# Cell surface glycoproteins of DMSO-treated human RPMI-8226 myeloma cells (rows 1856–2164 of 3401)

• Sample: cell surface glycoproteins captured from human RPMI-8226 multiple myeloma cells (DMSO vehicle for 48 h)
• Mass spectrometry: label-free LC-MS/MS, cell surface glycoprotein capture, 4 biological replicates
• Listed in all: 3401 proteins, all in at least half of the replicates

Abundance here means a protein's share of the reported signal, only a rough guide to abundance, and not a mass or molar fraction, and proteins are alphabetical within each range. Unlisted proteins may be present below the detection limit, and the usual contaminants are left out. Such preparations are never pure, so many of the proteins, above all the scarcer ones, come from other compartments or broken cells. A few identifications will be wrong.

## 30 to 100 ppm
• AKAP9 – A-kinase anchor protein 9 [Q99996] [known location: Golgi and cytoplasm]
• ANAPC1 – Anaphase-promoting complex subunit 1 [Q9H1A4]
• CNDP2 – Cytosolic non-specific dipeptidase [Q96KP4] [known location: cytoplasm]
• CPT2 – Carnitine O-palmitoyltransferase 2, mitochondrial [P23786] [known location: mitochondrion]
• DCAF1 – DDB1- and CUL4-associated factor 1 [Q9Y4B6] [known location: cytoplasm and nucleus]
• FAM162A – Protein FAM162A [Q96A26] [known location: mitochondrion]
• HEATR5B – HEAT repeat-containing protein 5B [Q9P2D3] [known location: cytoplasm and perinuclear region]
• KDM3B – Lysine-specific demethylase 3B [Q7LBC6] [known location: nucleus]
• LAMP2 – Lysosome-associated membrane glycoprotein 2 [P13473] [known location: lysosome and endosome membrane]
• MBOAT1 – Membrane-bound glycerophospholipid O-acyltransferase 1 [Q6ZNC8] [known location: endoplasmic reticulum]
• MEF2D – Myocyte-specific enhancer factor 2D [Q14814] [known location: nucleus]
• MMUT – Methylmalonyl-CoA mutase, mitochondrial [P22033] [known location: mitochondrion and cytoplasm]
• MRPL19 – Large ribosomal subunit protein bL19m [P49406] [known location: mitochondrion]
• MRPL21 – Large ribosomal subunit protein bL21m [Q7Z2W9] [known location: mitochondrion]
• OS9 – Protein OS-9 [Q13438] [known location: endoplasmic reticulum]
• PEX16 – Peroxisomal membrane protein PEX16 [Q9Y5Y5] [known location: peroxisome]
• PIP5K1A – Phosphatidylinositol 4-phosphate 5-kinase type-1 alpha [Q99755] [known location: cell membrane and cytoplasm]
• RPS6KA3 – Ribosomal protein S6 kinase alpha-3 [P51812] [known location: nucleus and cytoplasm]
• RPTOR – Regulatory-associated protein of mTOR [Q8N122] [known location: lysosome and cytoplasm]
• SREK1 – Splicing regulatory glutamine/lysine-rich protein 1 [Q8WXA9] [known location: nucleus]
• SRPK1 – SRSF protein kinase 1 [Q96SB4] [known location: cytoplasm and nucleus]
• TASOR – Protein TASOR [Q9UK61] [known location: nucleus and chromosome]
• TUBB3 – Tubulin beta-3 chain [Q13509] [known location: cytoplasm and cytoskeleton]
• VPS13A – Intermembrane lipid transfer protein VPS13A [Q96RL7] [known location: mitochondrion and endoplasmic reticulum]
• VPS18 – Vacuolar protein sorting-associated protein 18 homolog [Q9P253] [known location: late endosome membrane and lysosome]

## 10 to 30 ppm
• AATF – Protein AATF [Q9NY61] [known location: nucleus and nucleolus]
• ABCB10 – ATP-binding cassette sub-family B member 10, mitochondrial [Q9NRK6] [known location: mitochondrion]
• ACBD3 – Golgi resident protein GCP60 [Q9H3P7] [known location: Golgi and mitochondrion]
• ACSL1 – Long-chain-fatty-acid--CoA ligase 1 [P33121] [known location: mitochondrion and peroxisome]
• ACTN4 – Alpha-actinin-4 [O43707] [known location: nucleus and cytoplasm]
• ADAM22 – Disintegrin and metalloproteinase domain-containing protein 22 [Q9P0K1] [known location: cell membrane and cell projection]
• ADCY6 – Adenylate cyclase type 6 [O43306] [known location: cell membrane and cell projection]
• AGMAT – Guanidino acid hydrolase, mitochondrial [Q9BSE5] [known location: mitochondrion]
• AGPAT3 – 1-acyl-sn-glycerol-3-phosphate acyltransferase gamma [Q9NRZ7] [known location: endoplasmic reticulum and nucleus]
• AKAP1 – A-kinase anchor protein 1, mitochondrial [Q92667] [known location: mitochondrion]
• ALCAM – CD166 antigen [Q13740] [known location: cell membrane and cell projection]
• ALDH16A1 – Aldehyde dehydrogenase family 16 member A1 [Q8IZ83]
• ALDH4A1 – Delta-1-pyrroline-5-carboxylate dehydrogenase, mitochondrial [P30038] [known location: mitochondrion]
• ALDH5A1 – Succinate-semialdehyde dehydrogenase, mitochondrial [P51649] [known location: mitochondrion]
• ALG9 – Alpha-1,2-mannosyltransferase ALG9 [Q9H6U8] [known location: endoplasmic reticulum]
• ANAPC7 – Anaphase-promoting complex subunit 7 [Q9UJX3] [known location: cytoplasm and cytoskeleton]
• ANKFY1 – Rabankyrin-5 [Q9P2R3] [known location: cytoplasm and endosome membrane]
• ANKRD44 – Serine/threonine-protein phosphatase 6 regulatory ankyrin repeat subunit B [Q8N8A2]
• APOL2 – Apolipoprotein L2 [Q9BQE5] [known location: cytoplasm]
• APPL1 – DCC-interacting protein 13-alpha [Q9UKG1] [known location: early endosome membrane and nucleus]
• APRT – Adenine phosphoribosyltransferase [P07741] [known location: cytoplasm]
• AQR – RNA helicase aquarius [O60306] [known location: nucleus and nucleoplasm]
• ARF6 – ADP-ribosylation factor 6 [P62330] [known location: cytoplasm and cytosol]
• ARL6IP4 – ADP-ribosylation factor-like protein 6-interacting protein 4 [Q66PJ3] [known location: nucleus and nucleolus]
• ARPC1B – Actin-related protein 2/3 complex subunit 1B [O15143] [known location: cytoplasm and cytoskeleton]
• ARRDC1 – Arrestin domain-containing protein 1 [Q8N5I2] [known location: cell membrane]
• ATL2 – Atlastin-2 [Q8NHH9] [known location: endoplasmic reticulum]
• ATP11A – Phospholipid-transporting ATPase IH [P98196] [known location: cell membrane and early endosome]
• ATP2A3 – Sarcoplasmic/endoplasmic reticulum calcium ATPase 3 [Q93084] [known location: nucleus and endoplasmic reticulum]
• ATP2C1 – Calcium-transporting ATPase type 2C member 1 [P98194] [known location: Golgi]
• ATP6AP2 – Renin receptor [O75787] [known location: endoplasmic reticulum and lysosome]
• ATP6V1B2 – V-type proton ATPase subunit B, brain isoform [P21281] [known location: apical cell membrane and melanosome]
• BAZ2A – Bromodomain adjacent to zinc finger domain protein 2A [Q9UIF9] [known location: nucleus and nucleolus]
• C3AR1 – C3a anaphylatoxin chemotactic receptor [Q16581] [known location: cell membrane]
• CASK – Peripheral plasma membrane protein CASK [O14936] [known location: nucleus and cytoplasm]
• CBS – Cystathionine beta-synthase [P35520] [known location: cytoplasm and nucleus]
• CBX4 – E3 SUMO-protein ligase CBX4 [O00257] [known location: nucleus]
• CBX5 – Chromobox protein homolog 5 [P45973] [known location: nucleus and chromosome]
• CD63 – CD63 antigen [P08962] [known location: cell membrane and lysosome]
• CDC16 – Cell division cycle protein 16 homolog [Q13042] [known location: cytoplasm and cytoskeleton]
• CDC23 – Cell division cycle protein 23 homolog [Q9UJX2]
• CDK12 – Cyclin-dependent kinase 12 [Q9NYV4] [known location: nucleus]
• CDKN2AIP – CDKN2A-interacting protein [Q9NXV6] [known location: nucleus and nucleoplasm]
• CDS2 – Phosphatidate cytidylyltransferase 2 [O95674] [known location: endoplasmic reticulum]
• CGAS – Cyclic GMP-AMP synthase [Q8N884] [known location: nucleus and chromosome]
• CHORDC1 – Cysteine and histidine-rich domain-containing protein 1 [Q9UHD1]
• CHTOP – Chromatin target of PRMT1 protein [Q9Y3Y2] [known location: nucleus and nucleolus]
• CLIC4 – Chloride intracellular channel protein 4 [Q9Y696] [known location: cytoplasm and cytoskeleton]
• CLN3 – Battenin [Q13286] [known location: lysosome and late endosome]
• CLTB – Clathrin light chain B [P09497] [known location: cytoplasmic vesicle membrane and membrane]
• CNN2 – Calponin-2 [Q99439]
• CNPY3 – Protein canopy homolog 3 [Q9BT09] [known location: endoplasmic reticulum]
• COG1 – Conserved oligomeric Golgi complex subunit 1 [Q8WTW3] [known location: Golgi]
• COG3 – Conserved oligomeric Golgi complex subunit 3 [Q96JB2] [known location: Golgi]
• COG7 – Conserved oligomeric Golgi complex subunit 7 [P83436] [known location: Golgi]
• COPS4 – COP9 signalosome complex subunit 4 [Q9BT78] [known location: cytoplasm and nucleus]
• CORO1C – Coronin-1C [Q9ULV4] [known location: cell membrane and cell projection]
• CRNKL1 – Crooked neck-like protein 1 [Q9BZJ0] [known location: nucleus]
• CSNK2A2 – Casein kinase II subunit alpha' [P19784] [known location: nucleus and cytoplasm]
• CWC22 – Pre-mRNA-splicing factor CWC22 homolog [Q9HCG8] [known location: nucleus]
• CXXC1 – CXXC-type zinc finger protein 1 [Q9P0U4] [known location: nucleus]
• CYBC1 – Cytochrome b-245 chaperone 1 [Q9BQA9] [known location: endoplasmic reticulum]
• DARS2 – Aspartate--tRNA ligase, mitochondrial [Q6PI48] [known location: mitochondrion]
• DBN1 – Drebrin [Q16643] [known location: cytoplasm and cell projection]
• DBT – Lipoamide acyltransferase component of branched-chain alpha-keto acid dehydrogenase complex, mitochondrial [P11182] [known location: mitochondrion]
• DCP1A – mRNA-decapping enzyme 1A [Q9NPI6] [known location: cytoplasm and p-body]
• DHFR – Dihydrofolate reductase [P00374] [known location: mitochondrion and cytoplasm]
• DHRS7 – Dehydrogenase/reductase SDR family member 7 [Q9Y394] [known location: endoplasmic reticulum]
• DHX33 – ATP-dependent RNA helicase DHX33 [Q9H6R0] [known location: nucleus and nucleolus]
• DNAAF5 – Dynein axonemal assembly factor 5 [Q86Y56] [known location: cytoplasm and dynein axonemal particle]
• DNASE1L1 – Deoxyribonuclease-1-like 1 [P49184] [known location: endoplasmic reticulum]
• DPF2 – Zinc finger protein ubi-d4 [Q92785] [known location: nucleus and cytoplasm]
• DPP7 – Dipeptidyl peptidase 2 [Q9UHL4] [known location: lysosome and cytoplasmic vesicle]
• DSP – Desmoplakin [P15924] [known location: cell junction and desmosome]
• ECHS1 – Enoyl-CoA hydratase, mitochondrial [P30084] [known location: mitochondrion]
• EDEM1 – ER degradation-enhancing alpha-mannosidase-like protein 1 [Q92611] [known location: endoplasmic reticulum]
• EEFSEC – Selenocysteine-specific elongation factor [P57772] [known location: cytoplasm and nucleus]
• EFCAB14 – EF-hand calcium-binding domain-containing protein 14 [O75071]
• EIF2AK2 – Interferon-induced, double-stranded RNA-activated protein kinase [P19525] [known location: cytoplasm and nucleus]
• EIF2B2 – Translation initiation factor eIF2B subunit beta [P49770] [known location: cytoplasm and cytosol]
• EIF4B – Eukaryotic translation initiation factor 4B [P23588]
• ELP1 – Elongator complex protein 1 [O95163] [known location: cytoplasm and nucleus]
• EPHX1 – Epoxide hydrolase 1 [P07099] [known location: microsome membrane and endoplasmic reticulum]
• ERAL1 – GTPase Era, mitochondrial [O75616] [known location: mitochondrion]
• ERBIN – Erbin [Q96RT1] [known location: cell junction and hemidesmosome]
• ESF1 – ESF1 homolog [Q9H501] [known location: nucleus and nucleolus]
• EXOSC4 – Exosome complex component RRP41 [Q9NPD3] [known location: cytoplasm and nucleus]
• FAM171A2 – Protein FAM171A2 [A8MVW0] [known location: membrane]
• FASTKD1 – FAST kinase domain-containing protein 1, mitochondrial [Q53R41] [known location: mitochondrion]
• FASTKD2 – FAST kinase domain-containing protein 2, mitochondrial [Q9NYY8] [known location: mitochondrion]
• FDXR – NADPH:adrenodoxin oxidoreductase, mitochondrial [P22570] [known location: mitochondrion]
• FERMT3 – Fermitin family homolog 3 [Q86UX7] [known location: cell projection and podosome]
• GADD45GIP1 – Large ribosomal subunit protein mL64 [Q8TAE8] [known location: mitochondrion and nucleus]
• GAS6 – Growth arrest-specific protein 6 [Q14393] [known location: secreted]
• GLB1 – Beta-galactosidase [P16278] [known location: lysosome and cytoplasm]
• GLT8D1 – Glycosyltransferase 8 domain-containing protein 1 [Q68CQ7] [known location: membrane]
• GMDS – GDP-mannose 4,6 dehydratase [O60547]
• GMPPA – Mannose-1-phosphate guanylyltransferase regulatory subunit alpha [Q96IJ6] [known location: cytoplasm]
• GPAT3 – Glycerol-3-phosphate acyltransferase 3 [Q53EU6] [known location: endoplasmic reticulum]
• GPR107 – Protein GPR107 [Q5VW38] [known location: cell membrane and Golgi]
• HARS2 – Histidine--tRNA ligase, mitochondrial [P49590] [known location: mitochondrion]
• HCLS1 – Hematopoietic lineage cell-specific protein [P14317] [known location: membrane and cytoplasm]
• HDAC1 – Histone deacetylase 1 [Q13547] [known location: nucleus]
• HEXA – Beta-hexosaminidase subunit alpha [P06865] [known location: lysosome]
• HINT1 – Adenosine 5'-monophosphoramidase HINT1 [P49773] [known location: cytoplasm and nucleus]
• HS2ST1 – Heparan sulfate 2-O-sulfotransferase 1 [Q7LGA3] [known location: Golgi]
• IFNGR1 – Interferon gamma receptor 1 [P15260] [known location: cell membrane]
• IK – Protein Red [Q13123] [known location: nucleus and nucleoplasm]
• IL10RB – Interleukin-10 receptor subunit beta [Q08334] [known location: membrane]
• ILK – Scaffold protein ILK [Q13418] [known location: cell junction and focal adhesion]
• IMP3 – U3 small nucleolar ribonucleoprotein protein IMP3 [Q9NV31] [known location: nucleus and nucleolus]
• IMP4 – U3 small nucleolar ribonucleoprotein protein IMP4 [Q96G21] [known location: nucleus and nucleolus]
• INHBE – Inhibin beta E chain [P58166] [known location: secreted]
• KCNA2 – Potassium voltage-gated channel subfamily A member 2 [P16389] [known location: cell membrane and membrane]
• KDM1A – Lysine-specific histone demethylase 1A [O60341] [known location: nucleus and chromosome]
• KIF22 – Kinesin-like protein KIF22 [Q14807] [known location: nucleus and cytoplasm]
• KPNA1 – Importin subunit alpha-5 [P52294] [known location: cytoplasm and nucleus]
• LACTB – Serine beta-lactamase-like protein LACTB, mitochondrial [P83111] [known location: mitochondrion]
• LAP3 – Cytosol aminopeptidase [P28838] [known location: cytoplasm]
• LARP4B – La-related protein 4B [Q92615] [known location: cytoplasm and cytosol]
• LMBRD2 – G-protein coupled receptor-associated protein LMBRD2 [Q68DH5] [known location: cell membrane]
• LRPAP1 – Alpha-2-macroglobulin receptor-associated protein [P30533] [known location: rough endoplasmic reticulum lumen and endoplasmic reticulum]
• LRRC47 – Leucine-rich repeat-containing protein 47 [Q8N1G4]
• LSP1 – Lymphocyte-specific protein 1 [P33241] [known location: cell membrane]
• LYAR – Cell growth-regulating nucleolar protein [Q9NX58] [known location: nucleus and nucleolus]
• MACO1 – Macoilin [Q8N5G2] [known location: nucleus and cell projection]
• MAGEA1 – Melanoma-associated antigen 1 [P43355] [known location: cytoplasm and nucleus]
• MAP4K4 – Mitogen-activated protein kinase kinase kinase kinase 4 [O95819] [known location: cytoplasm]
• MCU – Calcium uniporter protein, mitochondrial [Q8NE86] [known location: mitochondrion]
• MELTF – Melanotransferrin [P08582] [known location: cell membrane]
• MERTK – Tyrosine-protein kinase Mer [Q12866] [known location: cell membrane]
• MLKL – Mixed lineage kinase domain-like protein [Q8NB16] [known location: cytoplasm and cell membrane]
• MMP15 – Matrix metalloproteinase-15 [P51511] [known location: membrane]
• MPC2 – Mitochondrial pyruvate carrier 2 [O95563] [known location: mitochondrion]
• MRI1 – Methylthioribose-1-phosphate isomerase [Q9BV20] [known location: nucleus and cytoplasm]
• MRPL17 – Large ribosomal subunit protein bL17m [Q9NRX2] [known location: mitochondrion]
• MRPL27 – Large ribosomal subunit protein bL27m [Q9P0M9] [known location: mitochondrion]
• MRPL41 – Large ribosomal subunit protein mL41 [Q8IXM3] [known location: mitochondrion]
• MRPL44 – Large ribosomal subunit protein mL44 [Q9H9J2] [known location: mitochondrion]
• MRPL57 – Large ribosomal subunit protein mL63 [Q9BQC6] [known location: mitochondrion]
• MRPL58 – Large ribosomal subunit protein mL62 [Q14197] [known location: mitochondrion]
• MRPS16 – Small ribosomal subunit protein bS16m [Q9Y3D3] [known location: mitochondrion]
• MRPS17 – Small ribosomal subunit protein uS17m [Q9Y2R5] [known location: mitochondrion]
• MRPS26 – Small ribosomal subunit protein mS26 [Q9BYN8] [known location: mitochondrion]
• MTO1 – 5-taurinomethyluridine-[tRNA] synthase subunit MTO1, mitochondrial [Q9Y2Z2] [known location: mitochondrion]
• NASP – Nuclear autoantigenic sperm protein [P49321] [known location: cytoplasm and nucleus]
• NAXE – NAD(P)H-hydrate epimerase [Q8NCW5] [known location: mitochondrion and secreted]
• NCAPD3 – Condensin-2 complex subunit D3 [P42695] [known location: nucleus]
• NELFB – Negative elongation factor B [Q8WX92] [known location: nucleus]
• NF1 – Neurofibromin [P21359] [known location: nucleus and nucleolus]
• NIBAN2 – Protein Niban 2 [Q96TA1] [known location: cytoplasm and cytosol]
• NOC4L – Nucleolar complex protein 4 homolog [Q9BVI4] [known location: nucleus and nucleolus]
• NOL10 – Nucleolar protein 10 [Q9BSC4] [known location: nucleus and nucleolus]
• NPM3 – Nucleoplasmin-3 [O75607] [known location: nucleus and nucleolus]
• NSA2 – Ribosome biogenesis protein NSA2 homolog [O95478] [known location: nucleus and nucleolus]
• NT5DC2 – 5'-nucleotidase domain-containing protein 2 [Q9H857] [known location: cytoplasm]
• OSBP – Oxysterol-binding protein 1 [P22059] [known location: cytoplasm and cytosol]
• PAXBP1 – PAX3- and PAX7-binding protein 1 [Q9Y5B6] [known location: nucleus]
• PCYT1A – Choline-phosphate cytidylyltransferase A [P49585] [known location: cytoplasm and cytosol]
• PDCD4 – Programmed cell death protein 4 [Q53EL6] [known location: nucleus and cytoplasm]
• PDPR – Pyruvate dehydrogenase phosphatase regulatory subunit, mitochondrial [Q8NCN5] [known location: mitochondrion]
• PEX3 – Peroxisomal biogenesis factor 3 [P56589] [known location: peroxisome]
• PIK3C3 – Phosphatidylinositol 3-kinase catalytic subunit type 3 [Q8NEB9] [known location: midbody and late endosome]
• PLAA – Phospholipase A-2-activating protein [Q9Y263] [known location: nucleus and cytoplasm]
• POGLUT1 – Protein O-glucosyltransferase 1 [Q8NBL1] [known location: endoplasmic reticulum]
• POLA1 – DNA polymerase alpha catalytic subunit [P09884] [known location: nucleus and cytoplasm]
• POLR2C – DNA-directed RNA polymerase II subunit RPB3 [P19387] [known location: nucleus]
• POLR2E – DNA-directed RNA polymerases I, II, and III subunit RPABC1 [P19388] [known location: nucleus and nucleolus]
• POLR2L – DNA-directed RNA polymerases I, II, and III subunit RPABC5 [P62875] [known location: nucleus and nucleolus]
• POLR3A – DNA-directed RNA polymerase III subunit RPC1 [O14802] [known location: nucleus and cytoplasm]
• POP1 – Ribonucleases P/MRP protein subunit POP1 [Q99575] [known location: nucleus and nucleolus]
• POP4 – Ribonuclease P protein subunit p29 [O95707] [known location: nucleus and nucleolus]
• PPP2CA – Serine/threonine-protein phosphatase 2A catalytic subunit alpha isoform [P67775] [known location: cytoplasm and nucleus]
• PPP3CA – Protein phosphatase 3 catalytic subunit alpha [Q08209] [known location: cytoplasm and cell membrane]
• PPP4R3A – Serine/threonine-protein phosphatase 4 regulatory subunit 3A [Q6IN85] [known location: cytoplasm and cytoskeleton]
• PPP4R3B – Serine/threonine-protein phosphatase 4 regulatory subunit 3B [Q5MIZ7] [known location: cytoplasm and cytoskeleton]
• PPP6R2 – Serine/threonine-protein phosphatase 6 regulatory subunit 2 [O75170] [known location: cytoplasm]
• PRKACB – cAMP-dependent protein kinase catalytic subunit beta [P22694] [known location: cytoplasm and cell membrane]
• PROCR – Endothelial protein C receptor [Q9UNN8] [known location: membrane]
• PRPF38A – Pre-mRNA-splicing factor 38A [Q8NAV1] [known location: nucleus]
• PRPF38B – Pre-mRNA-splicing factor 38B [Q5VTL8] [known location: nucleus]
• PSMA3 – Proteasome subunit alpha type-3 [P25788] [known location: cytoplasm and nucleus]
• PSMA6 – Proteasome subunit alpha type-6 [P60900] [known location: cytoplasm and nucleus]
• PSMB2 – Proteasome subunit beta type-2 [P49721] [known location: cytoplasm and nucleus]
• PSMD10 – 26S proteasome non-ATPase regulatory subunit 10 [O75832] [known location: cytoplasm and nucleus]
• PSMD7 – 26S proteasome non-ATPase regulatory subunit 7 [P51665]
• PSME2 – Proteasome activator complex subunit 2 [Q9UL46]
• PTGES3 – Prostaglandin E synthase 3 [Q15185] [known location: cytoplasm]
• PWP2 – Periodic tryptophan protein 2 homolog [Q15269] [known location: nucleus and nucleolus]
• RAB1B – Ras-related protein Rab-1B [Q9H0U4] [known location: cytoplasm and membrane]
• RAB30 – Ras-related protein Rab-30 [Q15771] [known location: membrane and Golgi]
• RAB33A – Ras-related protein Rab-33A [Q14088] [known location: cell membrane]
• RAB5B – Ras-related protein Rab-5B [P61020] [known location: cell membrane and early endosome membrane]
• RAE1 – mRNA export factor RAE1 [P78406] [known location: cytoplasm and nucleus]
• RALA – Ras-related protein Ral-A [P11233] [known location: cell membrane and cleavage furrow]
• RASAL1 – RasGAP-activating-like protein 1 [O95294]
• RBM17 – Splicing factor 45 [Q96I25] [known location: nucleus]
• RBM22 – Pre-mRNA-splicing factor RBM22 [Q9NW64] [known location: nucleus and cytoplasm]
• RBM4/RBM4B – RNA-binding protein 4 [Q9BWF3] [known location: nucleus and nucleolus]
• RCC1 – Regulator of chromosome condensation [P18754] [known location: nucleus and chromosome]
• RDH11 – Retinol dehydrogenase 11 [Q8TC12] [known location: endoplasmic reticulum]
• RHOA/RHOC – Transforming protein RhoA [P61586] [known location: cell membrane and cytoplasm]
• RICTOR – Rapamycin-insensitive companion of mTOR [Q6R327] [known location: cell membrane and endoplasmic reticulum]
• RIOK1 – Serine/threonine-protein kinase RIO1 [Q9BRS2] [known location: cytoplasm and cytosol]
• RNMT – mRNA cap guanine-N(7) methyltransferase [O43148] [known location: nucleus]
• ROBO1 – Roundabout homolog 1 [Q9Y6N7] [known location: cell membrane and cell projection]
• RPL29 – Large ribosomal subunit protein eL29 [P47914] [known location: cytoplasm]
• RPL36 – Large ribosomal subunit protein eL36 [Q9Y3U8] [known location: cytoplasm and cytosol]
• RPL36A – Large ribosomal subunit protein eL42 [P83881] [known location: cytoplasm]
• RRP1 – Ribosomal RNA processing protein 1 homolog A [P56182] [known location: nucleus and nucleolus]
• RTF1 – RNA polymerase-associated protein RTF1 homolog [Q92541] [known location: nucleus and nucleoplasm]
• RUFY1 – RUN and FYVE domain-containing protein 1 [Q96T51] [known location: early endosome membrane]
• SAMD1 – Sterile alpha motif domain-containing protein 1 [Q6SPF0] [known location: nucleus and chromosome]
• SAR1A – Small COPII coat GTPase SAR1A [Q9NR31] [known location: endoplasmic reticulum and Golgi]
• SCAF1 – Splicing factor, arginine/serine-rich 19 [Q9H7N4] [known location: nucleus]
• SCAMP1 – Secretory carrier-associated membrane protein 1 [O15126] [known location: Golgi and recycling endosome membrane]
• SCO1 – Protein SCO1 homolog, mitochondrial [O75880] [known location: mitochondrion]
• SEC23IP – SEC23-interacting protein [Q9Y6Y8] [known location: cytoplasmic vesicle and copii-coated vesicle membrane]
• SELENOI – Ethanolaminephosphotransferase 1 [Q9C0D9] [known location: endoplasmic reticulum]
• SENP1 – Sentrin-specific protease 1 [Q9P0U3] [known location: nucleus and cytoplasm]
• SEPTIN2 – Septin-2 [Q15019] [known location: cytoplasm and cytoskeleton]
• SEPTIN7 – Septin-7 [Q16181] [known location: cytoplasm and chromosome]
• SETD1A – Histone-lysine N-methyltransferase SETD1A [O15047] [known location: nucleus and chromosome]
• SETX – Probable helicase senataxin [Q7Z333] [known location: nucleus and nucleoplasm]
• SF3A2 – Splicing factor 3A subunit 2 [Q15428] [known location: nucleus]
• SIL1 – Nucleotide exchange factor SIL1 [Q9H173] [known location: endoplasmic reticulum]
• SKP1 – S-phase kinase-associated protein 1 [P63208]
• SLC12A4 – Solute carrier family 12 member 4 [Q9UP95] [known location: cell membrane]
• SLC19A2 – Thiamine transporter 1 [O60779] [known location: cell membrane]
• SLC31A1 – High affinity copper uptake protein 1 [O15431] [known location: cell membrane and early endosome membrane]
• SLC43A2 – Large neutral amino acids transporter small subunit 4 [Q8N370] [known location: cell membrane and basolateral cell membrane]
• SLU7 – Pre-mRNA-splicing factor SLU7 [O95391] [known location: nucleus and cytoplasm]
• SMARCAD1 – SWI/SNF-related matrix-associated actin-dependent regulator of chromatin subfamily A containing DEAD/H box 1 [Q9H4L7] [known location: nucleus and chromosome]
• SNTB2 – Beta-2-syntrophin [Q13425] [known location: membrane and cytoplasmic vesicle]
• SP3 – Transcription factor Sp3 [Q02447] [known location: nucleus and pml body]
• SPEN – Msx2-interacting protein [Q96T58] [known location: nucleus]
• SPINT2 – Kunitz-type protease inhibitor 2 [O43291] [known location: cell membrane and cytoplasm]
• SRSF1 – Serine/arginine-rich splicing factor 1 [Q07955] [known location: cytoplasm and nucleus]
• SRSF10 – Serine/arginine-rich splicing factor 10 [O75494] [known location: nucleus and cytoplasm]
• SRSF9 – Serine/arginine-rich splicing factor 9 [Q13242] [known location: nucleus]
• STAT2 – Signal transducer and activator of transcription 2 [P52630] [known location: cytoplasm and nucleus]
• STK10 – Serine/threonine-protein kinase 10 [O94804] [known location: cell membrane]
• STRAP – Serine-threonine kinase receptor-associated protein [Q9Y3F4] [known location: cytoplasm and nucleus]
• STX4 – Syntaxin-4 [Q12846] [known location: cell membrane and cell projection]
• STXBP3 – Syntaxin-binding protein 3 [O00186] [known location: cytoplasm and cytosol]
• SUSD3 – Sushi domain-containing protein 3 [Q96L08] [known location: cell membrane]
• TBC1D15 – TBC1 domain family member 15 [Q8TC07] [known location: cytoplasm]
• TBCD – Tubulin-specific chaperone D [Q9BTW9] [known location: cell junction and tight junction]
• TEX264 – Testis-expressed protein 264 [Q9Y6I9] [known location: endoplasmic reticulum and cytoplasmic vesicle]
• THOC5 – THO complex subunit 5 [Q13769] [known location: nucleus and cytoplasm]
• TKFC – Triokinase/FMN cyclase [Q3LXA3]
• TMEM63B – Mechanosensitive cation channel TMEM63B [Q5T3F8] [known location: cell membrane and endoplasmic reticulum]
• TMX2 – Thioredoxin-related transmembrane protein 2 [Q9Y320] [known location: endoplasmic reticulum and mitochondrion]
• TOE1 – Target of EGR1 protein 1 [Q96GM8] [known location: nucleus and nucleolus]
• TOR1A – Torsin-1A [O14656] [known location: endoplasmic reticulum and nucleus]
• TOR1B – Torsin-1B [O14657] [known location: endoplasmic reticulum and nucleus]
• TSFM – Elongation factor Ts, mitochondrial [P43897] [known location: mitochondrion]
• TTI1 – TELO2-interacting protein 1 homolog [O43156] [known location: cytoplasm]
• TUBGCP2 – Gamma-tubulin complex component 2 [Q9BSJ2] [known location: cytoplasm and cytoskeleton]
• TXNDC12 – Thioredoxin domain-containing protein 12 [O95881] [known location: endoplasmic reticulum]
• TXNDC15 – Thioredoxin domain-containing protein 15 [Q96J42] [known location: cell projection and cilium membrane]
• TXNIP – Thioredoxin-interacting protein [Q9H3M7] [known location: cytoplasm and nucleus]
• TYK2 – Non-receptor tyrosine-protein kinase TYK2 [P29597]
• U2AF2 – Splicing factor U2AF 65 kDa subunit [P26368] [known location: nucleus]
• UCHL5 – Ubiquitin carboxyl-terminal hydrolase isozyme L5 [Q9Y5K5] [known location: cytoplasm and nucleus]
• UHRF1 – E3 ubiquitin-protein ligase UHRF1 [Q96T88] [known location: nucleus]
• UTP3 – Something about silencing protein 10 [Q9NQZ2] [known location: nucleus and nucleolus]
• UTP4 – U3 small nucleolar RNA-associated protein 4 homolog [Q969X6] [known location: nucleus and nucleolus]
• VPS50 – Syndetin [Q96JG6] [known location: recycling endosome and membrane]
• WARS1 – Tryptophan--tRNA ligase, cytoplasmic [P23381] [known location: cytoplasm]
• WASHC4 – WASH complex subunit 4 [Q2M389] [known location: early endosome]
• WDR18 – WD repeat-containing protein 18 [Q9BV38] [known location: nucleus and nucleolus]
• WDR37 – WD repeat-containing protein 37 [Q9Y2I8] [known location: cytoplasm and nucleus]
• WDR43 – WD repeat-containing protein 43 [Q15061] [known location: nucleus and nucleolus]
• WDR82 – WD repeat-containing protein 82 [Q6UXN9] [known location: nucleus and chromosome]
• WRNIP1 – ATPase WRNIP1 [Q96S55] [known location: nucleus and cytoplasm]
• XRN1 – 5'-3' exoribonuclease 1 [Q8IZH2] [known location: cytoplasm]
• ZBTB21 – Zinc finger and BTB domain-containing protein 21 [Q9ULJ3] [known location: nucleus]
• ZC3H14 – Zinc finger CCCH domain-containing protein 14 [Q6PJT7] [known location: nucleus and cytoplasm]
• ZNF207 – BUB3-interacting and GLEBS motif-containing protein ZNF207 [O43670] [known location: nucleus and chromosome]
• ZNF24 – Zinc finger protein 24 [P17028] [known location: nucleus]
• ZNF384 – Zinc finger protein 384 [Q8TF68] [known location: nucleus]
• ZNF687 – Zinc finger protein 687 [Q8N1G0] [known location: cytoplasm and nucleus]
• ZNG1B/ZNG1A/ZNG1E/… – Zinc-regulated GTPase metalloprotein activator 1B [Q8IUF1] [known location: nucleus]